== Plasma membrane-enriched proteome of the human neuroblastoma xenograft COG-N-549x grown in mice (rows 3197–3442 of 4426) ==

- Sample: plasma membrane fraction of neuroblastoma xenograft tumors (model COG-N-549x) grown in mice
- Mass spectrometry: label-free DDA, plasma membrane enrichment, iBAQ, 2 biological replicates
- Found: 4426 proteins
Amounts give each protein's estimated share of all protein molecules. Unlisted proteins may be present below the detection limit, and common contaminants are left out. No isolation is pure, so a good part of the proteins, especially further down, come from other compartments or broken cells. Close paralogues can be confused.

3197. ER membrane protein complex subunit 4 (EMC4) [Q5J8M3]: 4 ppm, detected in 1 of 2, known location: endoplasmic reticulum
3198. tRNA N(3)-cytidine methyltransferase METTL2B (METTL2B/METTL2A) [Q6P1Q9]: 4 ppm, detected in 1 of 2, known location: cytoplasm
3199. Nucleotide triphosphate diphosphatase NUDT15 (NUDT15) [Q9NV35]: 4 ppm, detected in 1 of 2
3200. 2-oxoglutarate and iron-dependent oxygenase domain-containing protein 3 (OGFOD3) [Q6PK18]: 4 ppm, detected in 1 of 2, known location: membrane
3201. Endosomal/lysosomal proton channel TMEM175 (TMEM175) [Q9BSA9]: 4 ppm, detected in 1 of 2, known location: endosome membrane and lysosome
3202. Thymidylate kinase (DTYMK) [P23919]: 4 ppm
3203. Thrombospondin-1 (THBS1) [P07996]: 4 ppm, known location: secreted and cell surface
3204. Proteasome assembly chaperone 3 (PSMG3) [Q9BT73]: 4 ppm, detected in 1 of 2
3205. Scaffold attachment factor B1 (SAFB) [Q15424]: 4 ppm, known location: nucleus
3206. NudC domain-containing protein 3 (NUDCD3) [Q8IVD9]: 4 ppm
3207. Small ribosomal subunit protein uS11m (MRPS11) [P82912]: 4 ppm, detected in 1 of 2, known location: mitochondrion
3208. Chromatin assembly factor 1 subunit A (CHAF1A) [Q13111]: 4 ppm, detected in 1 of 2, known location: nucleus
3209. RAC-alpha serine/threonine-protein kinase (AKT1) [P31749]: 4 ppm, known location: cytoplasm and nucleus
3210. Serine/threonine-protein kinase Chk1 (CHEK1) [O14757]: 4 ppm, detected in 1 of 2, known location: nucleus and chromosome
3211. WASH complex subunit 2A (WASHC2A) [Q641Q2]: 4 ppm, known location: early endosome membrane and cell membrane
3212. Neurofibromin (NF1) [P21359]: 4 ppm, known location: nucleus and nucleolus
3213. Glutamine--fructose-6-phosphate aminotransferase [isomerizing] 1 (GFPT1) [Q06210]: 3.9 ppm
3214. Deubiquitinase OTUD6B (OTUD6B) [Q8N6M0]: 3.9 ppm
3215. Cap-specific mRNA (nucleoside-2'-O-)-methyltransferase 1 (CMTR1) [Q8N1G2]: 3.9 ppm, known location: nucleus
3216. Protein FAM131B (FAM131B) [Q86XD5]: 3.9 ppm
3217. Protein O-linked-mannose beta-1,4-N-acetylglucosaminyltransferase 2 (POMGNT2) [Q8NAT1]: 3.9 ppm, known location: endoplasmic reticulum
3218. Galactokinase (GALK1) [P51570]: 3.9 ppm
3219. DnaJ homolog subfamily B member 6 (DNAJB6) [O75190]: 3.9 ppm, detected in 1 of 2, known location: cytoplasm and perinuclear region
3220. Disabled homolog 2 (DAB2) [P98082]: 3.9 ppm, known location: cytoplasm and cytoplasmic vesicle
3221. G protein-coupled receptor kinase 5 (GRK5) [P34947]: 3.9 ppm, known location: cytoplasm and nucleus
3222. Palmitoyltransferase ZDHHC6 (ZDHHC6) [Q9H6R6]: 3.9 ppm, detected in 1 of 2, known location: endoplasmic reticulum
3223. Cyclin-G-associated kinase (GAK) [O14976]: 3.9 ppm, known location: cytoplasm and perinuclear region
3224. Acetyl-CoA carboxylase 1 (ACACA) [Q13085]: 3.9 ppm, known location: cytoplasm and cytosol
3225. Fatty acyl-CoA reductase 1 (FAR1) [Q8WVX9]: 3.9 ppm, detected in 1 of 2, known location: peroxisome
3226. DNA topoisomerase 2-alpha (TOP2A) [P11388]: 3.9 ppm, detected in 1 of 2, known location: cytoplasm and nucleus
3227. GPI ethanolamine phosphate transferase 2, catalytic subunit (PIGG) [Q5H8A4]: 3.9 ppm, detected in 1 of 2, known location: endoplasmic reticulum
3228. Protein MON2 homolog (MON2) [Q7Z3U7]: 3.9 ppm, known location: early endosome membrane
3229. Calsyntenin-3 (CLSTN3) [Q9BQT9]: 3.9 ppm, known location: postsynaptic cell membrane and endoplasmic reticulum
3230. cGMP-inhibited 3',5'-cyclic phosphodiesterase 3A (PDE3A) [Q14432]: 3.9 ppm, known location: membrane and cytoplasm
3231. F-box/WD repeat-containing protein 9 (FBXW9) [Q5XUX1]: 3.9 ppm, detected in 1 of 2
3232. Eukaryotic translation initiation factor 4 gamma 3 (EIF4G3) [O43432]: 3.9 ppm
3233. Mitotic spindle assembly checkpoint protein MAD1 (MAD1L1) [Q9Y6D9]: 3.9 ppm, known location: nucleus and chromosome
3234. Annexin A4 (ANXA4) [P09525]: 3.9 ppm, detected in 1 of 2, known location: zymogen granule membrane
3235. B-cell receptor-associated protein 29 (BCAP29) [Q9UHQ4]: 3.9 ppm, detected in 1 of 2, known location: endoplasmic reticulum
3236. Ubiquitin carboxyl-terminal hydrolase 15 (USP15) [Q9Y4E8]: 3.8 ppm, known location: cytoplasm and nucleus
3237. SLIT-ROBO Rho GTPase-activating protein 2 (SRGAP2) [O75044]: 3.8 ppm, known location: cell membrane and cell projection
3238. BAG family molecular chaperone regulator 1 (BAG1) [Q99933]: 3.8 ppm, known location: nucleus and cytoplasm
3239. Protein kinase C and casein kinase substrate in neurons protein 2 (PACSIN2) [Q9UNF0]: 3.8 ppm, detected in 1 of 2, known location: cytoplasm and cytoskeleton
3240. Pyruvate dehydrogenase E1 component subunit alpha, somatic form, mitochondrial (PDHA1) [P08559]: 3.8 ppm, detected in 1 of 2, known location: mitochondrion
3241. RNA polymerase II-associated protein 3 (RPAP3) [Q9H6T3]: 3.8 ppm
3242. Cullin-4A (CUL4A) [Q13619]: 3.8 ppm
3243. A-kinase anchor protein 1, mitochondrial (AKAP1) [Q92667]: 3.8 ppm, detected in 1 of 2, known location: mitochondrion
3244. Sorting nexin-18 (SNX18) [Q96RF0]: 3.8 ppm, known location: endomembrane system and endosome membrane
3245. Probable ATP-dependent RNA helicase DDX49 (DDX49) [Q9Y6V7]: 3.8 ppm, known location: nucleus and nucleolus
3246. Polypyrimidine tract-binding protein 3 (PTBP3) [O95758]: 3.8 ppm
3247. Plexin-A3 (PLXNA3) [P51805]: 3.8 ppm, known location: cell membrane
3248. Disintegrin and metalloproteinase domain-containing protein 17 (ADAM17) [P78536]: 3.8 ppm, detected in 1 of 2, known location: cell membrane
3249. Vesicle-trafficking protein SEC22a (SEC22A) [Q96IW7]: 3.8 ppm, detected in 1 of 2, known location: endoplasmic reticulum
3250. Armadillo repeat-containing protein 8 (ARMC8) [Q8IUR7]: 3.8 ppm, known location: nucleus and cytoplasm
3251. Sodium-dependent phosphate transporter 2 (SLC20A2) [Q08357]: 3.8 ppm, known location: cell membrane and apical cell membrane
3252. Mitochondrial potassium channel (CCDC51) [Q96ER9]: 3.8 ppm, detected in 1 of 2, known location: mitochondrion
3253. Protein phosphatase EYA1 (EYA1) [Q99502]: 3.8 ppm, detected in 1 of 2, known location: cytoplasm and nucleus
3254. Erythroid membrane-associated protein (ERMAP) [Q96PL5]: 3.7 ppm, known location: cell membrane and cytoplasm
3255. Aldehyde dehydrogenase, mitochondrial (ALDH2) [P05091]: 3.7 ppm, detected in 1 of 2, known location: mitochondrion
3256. Crooked neck-like protein 1 (CRNKL1) [Q9BZJ0]: 3.7 ppm, known location: nucleus
3257. NAD-dependent protein deacetylase sirtuin-2 (SIRT2) [Q8IXJ6]: 3.7 ppm, known location: nucleus and cytoplasm
3258. Rab GTPase-binding effector protein 1 (RABEP1) [Q15276]: 3.7 ppm, known location: cytoplasm and early endosome
3259. Protein PALS1 (PALS1) [Q8N3R9]: 3.7 ppm, known location: Golgi and cell membrane
3260. Transcription elongation regulator 1 (TCERG1) [O14776]: 3.7 ppm, known location: nucleus
3261. Alpha-1,2-mannosyltransferase ALG9 (ALG9) [Q9H6U8]: 3.7 ppm, known location: endoplasmic reticulum
3262. Ran-binding protein 3 (RANBP3) [Q9H6Z4]: 3.7 ppm, known location: cytoplasm and nucleus
3263. PCI domain-containing protein 2 (PCID2) [Q5JVF3]: 3.7 ppm, known location: cytoplasm and nucleus
3264. Beta-sarcoglycan (SGCB) [Q16585]: 3.7 ppm, detected in 1 of 2, known location: cell membrane and sarcolemma
3265. Rab11 family-interacting protein 2 (RAB11FIP2) [Q7L804]: 3.7 ppm, known location: cell projection and phagocytic cup
3266. NADH-ubiquinone oxidoreductase chain 1 (MT-ND1) [P03886]: 3.7 ppm, detected in 1 of 2, known location: mitochondrion
3267. Vacuolar ATPase assembly protein VMA22 (VMA22) [Q96NT0]: 3.7 ppm, detected in 1 of 2, known location: endosome and lysosome
3268. Replication factor C subunit 3 (RFC3) [P40938]: 3.7 ppm, known location: nucleus
3269. Acid sphingomyelinase-like phosphodiesterase 3b (SMPDL3B) [Q92485]: 3.7 ppm, detected in 1 of 2, known location: secreted and cell membrane
3270. Inositol polyphosphate 5-phosphatase K (INPP5K) [Q9BT40]: 3.7 ppm, known location: endoplasmic reticulum and cytoplasm
3271. SAFB-like transcription modulator (SLTM) [Q9NWH9]: 3.7 ppm, known location: nucleus
3272. Vacuolar protein sorting-associated protein 53 homolog (VPS53) [Q5VIR6]: 3.7 ppm, known location: Golgi and endosome membrane
3273. Nonsense-mediated mRNA decay factor SMG9 (SMG9) [Q9H0W8]: 3.7 ppm
3274. Ras-related protein R-Ras (RRAS) [P10301]: 3.7 ppm, detected in 1 of 2, known location: cell membrane
3275. Protocadherin-7 (PCDH7) [O60245]: 3.7 ppm, known location: cell membrane
3276. Nucleoprotein TPR (TPR) [P12270]: 3.7 ppm, known location: nucleus and nuclear pore complex
3277. Delta-like protein 3 (DLL3) [Q9NYJ7]: 3.7 ppm, detected in 1 of 2, known location: membrane
3278. C2 domain-containing protein 5 (C2CD5) [Q86YS7]: 3.6 ppm, known location: cytoplasmic vesicle membrane and cytoplasm
3279. C-terminal-binding protein 2 (CTBP2) [P56545]: 3.6 ppm, detected in 1 of 2, known location: nucleus and synapse
3280. Calcium-binding and coiled-coil domain-containing protein 2 (CALCOCO2) [Q13137]: 3.6 ppm, known location: cytoplasm and perinuclear region
3281. Zinc finger CCCH-type antiviral protein 1 (ZC3HAV1) [Q7Z2W4]: 3.6 ppm, known location: cytoplasm and nucleus
3282. Girdin (CCDC88A) [Q3V6T2]: 3.6 ppm, known location: cell membrane and cytoplasm
3283. Glutamate-rich WD repeat-containing protein 1 (GRWD1) [Q9BQ67]: 3.6 ppm, known location: nucleus and nucleolus
3284. Transcriptional repressor p66-beta (GATAD2B) [Q8WXI9]: 3.6 ppm, known location: nucleus and chromosome
3285. Glycogen [starch] synthase, muscle (GYS1) [P13807]: 3.6 ppm
3286. PDZ and LIM domain protein 1 (PDLIM1) [O00151]: 3.6 ppm, detected in 1 of 2, known location: cytoplasm and cytoskeleton
3287. ATP-dependent RNA helicase DHX30 (DHX30) [Q7L2E3]: 3.6 ppm, known location: cytoplasm and mitochondrion
3288. Coiled-coil domain-containing protein 28B (CCDC28B) [Q9BUN5]: 3.6 ppm, detected in 1 of 2, known location: cytoplasm and cytoskeleton
3289. TP53-binding protein 1 (TP53BP1) [Q12888]: 3.6 ppm, known location: nucleus and chromosome
3290. Eukaryotic translation initiation factor 1A, Y-chromosomal (EIF1AY) [O14602]: 3.6 ppm, detected in 1 of 2, known location: cytoplasm
3291. Cohesin subunit SA-2 (STAG2) [Q8N3U4]: 3.6 ppm, known location: nucleus and chromosome
3292. Endothelin-converting enzyme-like 1 (ECEL1) [O95672]: 3.6 ppm, detected in 1 of 2, known location: membrane
3293. Optineurin (OPTN) [Q96CV9]: 3.6 ppm, known location: cytoplasm and perinuclear region
3294. Serine/threonine-protein phosphatase 2A 56 kDa regulatory subunit beta isoform (PPP2R5B) [Q15173]: 3.6 ppm, known location: cytoplasm
3295. 4'-phosphopantetheine phosphatase (PANK4) [Q9NVE7]: 3.5 ppm, known location: cytoplasm
3296. Disks large-associated protein 4 (DLGAP4) [Q9Y2H0]: 3.5 ppm, known location: membrane
3297. Transmembrane prolyl 4-hydroxylase (P4HTM) [Q9NXG6]: 3.5 ppm, known location: endoplasmic reticulum
3298. Nucleoside diphosphate kinase 3 (NME3) [Q13232]: 3.5 ppm, detected in 1 of 2, known location: mitochondrion and cytoplasm
3299. Intermembrane lipid transfer protein VPS13C (VPS13C) [Q709C8]: 3.5 ppm, known location: mitochondrion and lipid droplet
3300. Tyrosine-protein kinase Fer (FER) [P16591]: 3.5 ppm, known location: cytoplasm and cytoskeleton
3301. Rho GTPase-activating protein 35 (ARHGAP35) [Q9NRY4]: 3.5 ppm, known location: cytoplasm and cytoskeleton
3302. Tumor necrosis factor receptor superfamily member 10B (TNFRSF10B) [O14763]: 3.5 ppm, known location: membrane
3303. Casein kinase I isoform gamma-3 (CSNK1G3) [Q9Y6M4]: 3.5 ppm, known location: cytoplasm
3304. Triokinase/FMN cyclase (TKFC) [Q3LXA3]: 3.5 ppm
3305. Polypeptide N-acetylgalactosaminyltransferase 6 (GALNT6) [Q8NCL4]: 3.5 ppm, detected in 1 of 2, known location: Golgi
3306. Synapse-associated protein 1 (SYAP1) [Q96A49]: 3.5 ppm, known location: cytoplasm and perinuclear region
3307. Legumain (LGMN) [Q99538]: 3.5 ppm, detected in 1 of 2, known location: lysosome
3308. GTP-binding protein 4 (GTPBP4) [Q9BZE4]: 3.5 ppm, known location: nucleus and nucleolus
3309. Cyclin-dependent kinase 16 (CDK16) [Q00536]: 3.5 ppm, known location: cytoplasm and cytoplasmic vesicle
3310. Alpha-mannosidase 2 (MAN2A1) [Q16706]: 3.5 ppm, detected in 1 of 2, known location: Golgi
3311. Segment polarity protein dishevelled homolog DVL-2 (DVL2) [O14641]: 3.5 ppm, known location: cell membrane and cytoplasm
3312. Voltage-dependent L-type calcium channel subunit beta-1 (CACNB1) [Q02641]: 3.5 ppm, known location: cell membrane and sarcolemma
3313. Dolichyl-diphosphooligosaccharide--protein glycosyltransferase subunit TUSC3 (TUSC3) [Q13454]: 3.5 ppm, detected in 1 of 2, known location: endoplasmic reticulum
3314. Glutathione S-transferase kappa 1 (GSTK1) [Q9Y2Q3]: 3.5 ppm, detected in 1 of 2, known location: peroxisome
3315. Alpha/beta hydrolase domain-containing protein 17A (ABHD17A) [Q96GS6]: 3.5 ppm, detected in 1 of 2, known location: cell membrane and endosome membrane
3316. Importin-8 (IPO8) [O15397]: 3.5 ppm, known location: cytoplasm and nucleus
3317. Sodium/calcium exchanger 2 (SLC8A2) [Q9UPR5]: 3.5 ppm, detected in 1 of 2, known location: cell membrane and basolateral cell membrane
3318. Contactin-associated protein 1 (CNTNAP1) [P78357]: 3.5 ppm, known location: membrane and cell junction
3319. A-type voltage-gated potassium channel KCND2 (KCND2) [Q9NZV8]: 3.5 ppm, known location: cell membrane and cell projection
3320. Palmitoyltransferase ZDHHC18 (ZDHHC18) [Q9NUE0]: 3.4 ppm, detected in 1 of 2, known location: Golgi
3321. Ferrochelatase, mitochondrial (FECH) [P22830]: 3.4 ppm, detected in 1 of 2, known location: mitochondrion
3322. Transmembrane protein 214 (TMEM214) [Q6NUQ4]: 3.4 ppm, detected in 1 of 2, known location: endoplasmic reticulum
3323. Alpha-taxilin (TXLNA) [P40222]: 3.4 ppm
3324. RNA cytosine C(5)-methyltransferase NSUN2 (NSUN2) [Q08J23]: 3.4 ppm, known location: nucleus and nucleolus
3325. Integral membrane protein GPR180 (GPR180) [Q86V85]: 3.4 ppm, detected in 1 of 2, known location: membrane
3326. Transmembrane protein with metallophosphoesterase domain (TMPPE) [Q6ZT21]: 3.4 ppm, detected in 1 of 2, known location: membrane
3327. Protein C-mannosyl-transferase DPY19L1 (DPY19L1) [Q2PZI1]: 3.4 ppm, detected in 1 of 2, known location: endoplasmic reticulum
3328. Nuclear pore complex protein Nup98-Nup96 (NUP98) [P52948]: 3.4 ppm, known location: nucleus and nuclear pore complex
3329. Exosome complex component RRP46 (EXOSC5) [Q9NQT4]: 3.4 ppm, detected in 1 of 2, known location: nucleus and nucleolus
3330. Cholinesterase (BCHE) [P06276]: 3.4 ppm, detected in 1 of 2, known location: secreted
3331. Transcription initiation factor IIE subunit beta (GTF2E2) [P29084]: 3.4 ppm, detected in 1 of 2, known location: nucleus
3332. Integrator complex subunit 3 (INTS3) [Q68E01]: 3.4 ppm, known location: nucleus and cytoplasm
3333. Reticulon-4 receptor (RTN4R) [Q9BZR6]: 3.4 ppm, known location: cell membrane and membrane raft
3334. Serine/threonine-protein kinase 11-interacting protein (STK11IP) [Q8N1F8]: 3.4 ppm, known location: cytoplasm
3335. Replication factor C subunit 4 (RFC4) [P35249]: 3.4 ppm, detected in 1 of 2, known location: nucleus
3336. Cullin-7 (CUL7) [Q14999]: 3.4 ppm, known location: cytoplasm and cytoskeleton
3337. Exocyst complex component 6 (EXOC6) [Q8TAG9]: 3.4 ppm, known location: cytoplasm and perinuclear region
3338. Platelet-derived growth factor receptor beta (PDGFRB) [P09619]: 3.4 ppm, known location: cell membrane and cytoplasmic vesicle
3339. NADP-dependent malic enzyme (ME1) [P48163]: 3.4 ppm, known location: cytoplasm
3340. Glypican-5 (GPC5) [P78333]: 3.4 ppm, known location: cell membrane and secreted
3341. Mitochondrial disaggregase (CLPB) [Q9H078]: 3.4 ppm, detected in 1 of 2, known location: mitochondrion
3342. Pyrroline-5-carboxylate reductase 1, mitochondrial (PYCR1) [P32322]: 3.4 ppm, detected in 1 of 2, known location: mitochondrion
3343. Lysosomal alpha-mannosidase (MAN2B1) [O00754]: 3.4 ppm, known location: lysosome
3344. Thioredoxin domain-containing protein 15 (TXNDC15) [Q96J42]: 3.4 ppm, detected in 1 of 2, known location: cell projection and cilium membrane
3345. H/ACA ribonucleoprotein complex subunit DKC1 (DKC1) [O60832]: 3.4 ppm, detected in 1 of 2, known location: nucleus and nucleolus
3346. MAP7 domain-containing protein 1 (MAP7D1) [Q3KQU3]: 3.4 ppm, known location: cytoplasm and cytoskeleton
3347. Bile salt export pump (ABCB11) [O95342]: 3.4 ppm, known location: apical cell membrane and recycling endosome membrane
3348. Large ribosomal subunit protein mL49 (MRPL49) [Q13405]: 3.4 ppm, detected in 1 of 2, known location: mitochondrion
3349. Exosome complex component RRP45 (EXOSC9) [Q06265]: 3.4 ppm, detected in 1 of 2, known location: cytoplasm and nucleus
3350. Tubulin polyglutamylase complex subunit 1 (TPGS1) [Q6ZTW0]: 3.4 ppm, detected in 1 of 2, known location: cytoplasm and cytoskeleton
3351. VPS35 endosomal protein-sorting factor-like (VPS35L) [Q7Z3J2]: 3.4 ppm, known location: membrane and endosome
3352. Serine/arginine-rich splicing factor 4 (SRSF4) [Q08170]: 3.3 ppm, detected in 1 of 2, known location: nucleus
3353. KIF-binding protein (KIFBP) [Q96EK5]: 3.3 ppm, known location: cytoplasm and cytoskeleton
3354. Beta-1,4 N-acetylgalactosaminyltransferase 1 (B4GALNT1) [Q00973]: 3.3 ppm, detected in 1 of 2, known location: Golgi
3355. CTTNBP2 N-terminal-like protein (CTTNBP2NL) [Q9P2B4]: 3.3 ppm, known location: cell projection and lamellipodium
3356. Dual specificity mitogen-activated protein kinase kinase 3 (MAP2K3) [P46734]: 3.3 ppm
3357. Myeloid differentiation primary response protein MyD88 (MYD88) [Q99836]: 3.3 ppm, detected in 1 of 2, known location: cytoplasm and nucleus
3358. Protein crumbs homolog 2 (CRB2) [Q5IJ48]: 3.3 ppm, detected in 1 of 2, known location: apical cell membrane and cytoplasm
3359. Probable ATP-dependent RNA helicase DDX46 (DDX46) [Q7L014]: 3.3 ppm, known location: nucleus and cajal body
3360. Epidermal growth factor receptor (EGFR) [P00533]: 3.3 ppm, known location: cell membrane and endoplasmic reticulum
3361. Mortality factor 4-like protein 2 (MORF4L2) [Q15014]: 3.3 ppm, known location: nucleus
3362. Cell growth regulator with EF hand domain protein 1 (CGREF1) [Q99674]: 3.3 ppm, detected in 1 of 2, known location: secreted
3363. Neuroendocrine protein 7B2 (SCG5) [P05408]: 3.3 ppm, detected in 1 of 2, known location: secreted
3364. Fermitin family homolog 3 (FERMT3) [Q86UX7]: 3.3 ppm, detected in 1 of 2, known location: cell projection and podosome
3365. Transmembrane protein 62 (TMEM62) [Q0P6H9]: 3.3 ppm, detected in 1 of 2, known location: membrane
3366. Ubiquitin carboxyl-terminal hydrolase 24 (USP24) [Q9UPU5]: 3.3 ppm
3367. Etoposide-induced protein 2.4 homolog (EI24) [O14681]: 3.3 ppm, detected in 1 of 2, known location: nucleus and cytoplasm
3368. Striatin-interacting protein 1 (STRIP1) [Q5VSL9]: 3.3 ppm, known location: cytoplasm
3369. MAP/microtubule affinity-regulating kinase 3 (MARK3) [P27448]: 3.3 ppm, known location: cell membrane and cell projection
3370. Large ribosomal subunit protein mL50 (MRPL50) [Q8N5N7]: 3.3 ppm, detected in 1 of 2, known location: mitochondrion
3371. Probable E3 ubiquitin-protein ligase HERC4 (HERC4) [Q5GLZ8]: 3.3 ppm, known location: cytoplasm and cytosol
3372. Protein deacetylase HDAC6 (HDAC6) [Q9UBN7]: 3.3 ppm, known location: cytoplasm and cytoskeleton
3373. GPN-loop GTPase 2 (GPN2) [Q9H9Y4]: 3.3 ppm
3374. RNA-binding protein Nova-2 (NOVA2) [Q9UNW9]: 3.3 ppm, known location: nucleus
3375. Mitogen-activated protein kinase 14 (MAPK14) [Q16539]: 3.2 ppm, detected in 1 of 2, known location: cytoplasm and nucleus
3376. Sprouty-related, EVH1 domain-containing protein 2 (SPRED2) [Q7Z698]: 3.2 ppm, detected in 1 of 2, known location: cell membrane and cytoplasmic vesicle
3377. Ral GTPase-activating protein subunit beta (RALGAPB) [Q86X10]: 3.2 ppm
3378. ADP-ribosylation factor-like protein 6-interacting protein 4 (ARL6IP4) [Q66PJ3]: 3.2 ppm, known location: nucleus and nucleolus
3379. Mitochondrial inner membrane protein OXA1L (OXA1L) [Q15070]: 3.2 ppm, detected in 1 of 2, known location: mitochondrion
3380. Testican-1 (SPOCK1) [Q08629]: 3.2 ppm, detected in 1 of 2, known location: secreted and extracellular space
3381. tRNA (guanine(27)-N(2))-dimethyltransferase (TRMT1L) [Q7Z2T5]: 3.2 ppm, known location: nucleus and nucleolus
3382. Nucleoplasmin-3 (NPM3) [O75607]: 3.2 ppm, detected in 1 of 2, known location: nucleus and nucleolus
3383. DNA polymerase delta catalytic subunit (POLD1) [P28340]: 3.2 ppm, detected in 1 of 2, known location: nucleus
3384. A-kinase anchor protein 5 (AKAP5) [P24588]: 3.2 ppm, detected in 1 of 2, known location: postsynaptic recycling endosome membrane and cell projection
3385. Prostaglandin reductase 1 (PTGR1) [Q14914]: 3.2 ppm, detected in 1 of 2, known location: cytoplasm
3386. Neprilysin (MME) [P08473]: 3.2 ppm, detected in 1 of 2, known location: cell membrane
3387. Plakophilin-2 (PKP2) [Q99959]: 3.2 ppm, known location: nucleus and cell junction
3388. Protein ABHD14A (ABHD14A) [Q9BUJ0]: 3.2 ppm, detected in 1 of 2, known location: cytoplasm and membrane
3389. Kinesin-associated protein 3 (KIFAP3) [Q92845]: 3.2 ppm
3390. DnaJ homolog subfamily C member 16 (DNAJC16) [Q9Y2G8]: 3.2 ppm, detected in 1 of 2, known location: endoplasmic reticulum
3391. DCN1-like protein 5 (DCUN1D5) [Q9BTE7]: 3.2 ppm, detected in 1 of 2, known location: nucleus and cytoplasm
3392. General transcription factor IIF subunit 2 (GTF2F2) [P13984]: 3.2 ppm, detected in 1 of 2, known location: nucleus
3393. 1-acyl-sn-glycerol-3-phosphate acyltransferase beta (AGPAT2) [O15120]: 3.2 ppm, detected in 1 of 2, known location: endoplasmic reticulum
3394. Ubiquitin-conjugating enzyme E2 J2 (UBE2J2) [Q8N2K1]: 3.2 ppm, detected in 1 of 2, known location: endoplasmic reticulum
3395. Calsyntenin-1 (CLSTN1) [O94985]: 3.2 ppm, detected in 1 of 2, known location: postsynaptic cell membrane and endoplasmic reticulum
3396. Gem-associated protein 4 (GEMIN4) [P57678]: 3.2 ppm, known location: cytoplasm and nucleus
3397. SUN domain-containing ossification factor (SUCO) [Q9UBS9]: 3.1 ppm, detected in 1 of 2, known location: rough endoplasmic reticulum membrane
3398. Protocadherin alpha-3 (PCDHA3) [Q9Y5H8]: 3.1 ppm, detected in 1 of 2, known location: cell membrane
3399. Rab-like protein 6 (RABL6) [Q3YEC7]: 3.1 ppm, known location: cytoplasm and nucleus
3400. Cysteine and glycine-rich protein 2 (CSRP2) [Q16527]: 3.1 ppm, detected in 1 of 2, known location: nucleus
3401. Transmembrane protein 9B (TMEM9B) [Q9NQ34]: 3.1 ppm, detected in 1 of 2, known location: lysosome and early endosome membrane
3402. E3 ubiquitin-protein ligase MYCBP2 (MYCBP2) [O75592]: 3.1 ppm, known location: nucleus and cell projection
3403. Acyl-coenzyme A thioesterase 8 (ACOT8) [O14734]: 3.1 ppm, detected in 1 of 2, known location: peroxisome
3404. Testis-expressed protein 264 (TEX264) [Q9Y6I9]: 3.1 ppm, detected in 1 of 2, known location: endoplasmic reticulum and cytoplasmic vesicle
3405. E3 ubiquitin-protein ligase PDZRN3 (PDZRN3) [Q9UPQ7]: 3.1 ppm, detected in 1 of 2, known location: synapse and cytoplasm
3406. Translation initiation factor eIF2B subunit gamma (EIF2B3) [Q9NR50]: 3.1 ppm, known location: cytoplasm and cytosol
3407. TBC1 domain family member 15 (TBC1D15) [Q8TC07]: 3.1 ppm, known location: cytoplasm
3408. Syndecan-1 (SDC1) [P18827]: 3.1 ppm, detected in 1 of 2, known location: membrane and secreted
3409. Cyclin-dependent kinase 2 (CDK2) [P24941]: 3.1 ppm, detected in 1 of 2, known location: cytoplasm and cytoskeleton
3410. Inorganic pyrophosphatase 2, mitochondrial (PPA2) [Q9H2U2]: 3.1 ppm, known location: mitochondrion
3411. Bifunctional polynucleotide phosphatase/kinase (PNKP) [Q96T60]: 3.1 ppm, detected in 1 of 2, known location: nucleus and chromosome
3412. STAGA complex 65 subunit gamma (SUPT7L) [O94864]: 3.1 ppm, detected in 1 of 2, known location: nucleus
3413. Dystrobrevin alpha (DTNA) [Q9Y4J8]: 3.1 ppm, known location: cytoplasm and synapse
3414. Structural maintenance of chromosomes protein 1A (SMC1A) [Q14683]: 3.1 ppm, known location: nucleus and chromosome
3415. eEF1A lysine and N-terminal methyltransferase (METTL13) [Q8N6R0]: 3.1 ppm, known location: cytoplasm and nucleus
3416. Endoplasmic reticulum metallopeptidase 1 (ERMP1) [Q7Z2K6]: 3.1 ppm, detected in 1 of 2, known location: endoplasmic reticulum
3417. Sorting nexin-12 (SNX12) [Q9UMY4]: 3.1 ppm, detected in 1 of 2, known location: membrane
3418. BOS complex subunit TMEM147 (TMEM147) [Q9BVK8]: 3.1 ppm, detected in 1 of 2, known location: endoplasmic reticulum and nucleus
3419. DNA polymerase subunit gamma-2 (POLG2) [Q9UHN1]: 3 ppm, detected in 1 of 2, known location: mitochondrion
3420. COMM domain-containing protein 10 (COMMD10) [Q9Y6G5]: 3 ppm, detected in 1 of 2, known location: cytoplasm and nucleus
3421. Insulin-like growth factor-binding protein 2 (IGFBP2) [P18065]: 3 ppm, detected in 1 of 2, known location: secreted
3422. Ankyrin-3 (ANK3) [Q12955]: 3 ppm, known location: cytoplasm and cytoskeleton
3423. Rap guanine nucleotide exchange factor 4 (RAPGEF4) [Q8WZA2]: 3 ppm, known location: cytoplasm and membrane
3424. Alanyl-tRNA editing protein Aarsd1 (AARSD1) [Q9BTE6]: 3 ppm, detected in 1 of 2, known location: cytoplasm
3425. Amyloid-beta A4 precursor protein-binding family A member 2 (APBA2) [Q99767]: 3 ppm
3426. Cytosolic purine 5'-nucleotidase (NT5C2) [P49902]: 3 ppm, known location: cytoplasm and cytosol
3427. Formin-2 (FMN2) [Q9NZ56]: 3 ppm, known location: cytoplasm and cytoskeleton
3428. Pleckstrin homology domain-containing family A member 5 (PLEKHA5) [Q9HAU0]: 3 ppm, known location: cytoplasm
3429. Polyamine-transporting ATPase 13A3 (ATP13A3) [Q9H7F0]: 3 ppm, known location: recycling endosome membrane and early endosome membrane
3430. Mitochondrial import receptor subunit TOM34 (TOMM34) [Q15785]: 3 ppm, detected in 1 of 2, known location: cytoplasm and mitochondrion
3431. Protein DEK (DEK) [P35659]: 3 ppm, detected in 1 of 2, known location: nucleus
3432. CTD nuclear envelope phosphatase 1 (CTDNEP1) [O95476]: 3 ppm, detected in 1 of 2, known location: endoplasmic reticulum and nucleus
3433. Hydroxyacyl-coenzyme A dehydrogenase, mitochondrial (HADH) [Q16836]: 3 ppm, detected in 1 of 2, known location: mitochondrion
3434. Serine/threonine-protein kinase 25 (STK25) [O00506]: 3 ppm, known location: cytoplasm and Golgi
3435. U1 small nuclear ribonucleoprotein 70 kDa (SNRNP70) [P08621]: 3 ppm, known location: nucleus and nucleoplasm
3436. Collectin-12 (COLEC12) [Q5KU26]: 3 ppm, detected in 1 of 2, known location: membrane
3437. Plasma membrane calcium-transporting ATPase 2 (ATP2B2) [Q01814]: 3 ppm, known location: cell membrane and synapse
3438. Protein phosphatase 1L (PPM1L) [Q5SGD2]: 3 ppm, detected in 1 of 2, known location: membrane
3439. Phospholipid-transporting ATPase ABCA3 (ABCA3) [Q99758]: 3 ppm, detected in 1 of 2, known location: endosome and multivesicular body membrane
3440. Glomulin (GLMN) [Q92990]: 3 ppm
3441. Integrin alpha-2 (ITGA2) [P17301]: 3 ppm, known location: membrane
3442. Melanoma inhibitory activity protein 2 (MIA2) [Q96PC5]: 2.9 ppm, detected in 1 of 2, known location: endoplasmic reticulum